**catechol 1,2-dioxygenase (catA-II), Pseudomonas putida**

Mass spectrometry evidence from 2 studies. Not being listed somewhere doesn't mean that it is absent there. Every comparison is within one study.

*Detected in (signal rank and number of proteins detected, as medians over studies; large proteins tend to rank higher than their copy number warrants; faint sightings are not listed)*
- cultured cells — rank 1200 of 2900 (2 studies, 1200 to 1300)

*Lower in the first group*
- 0.5 uM PQQ vs DMSO, start-phase culture [Pseudomonas putida KT2440 cells]: 2.8× (n=4)
- 50 uM PQQ vs DMSO, start-phase culture [Pseudomonas putida KT2440 cells]: 1.6× (n=4)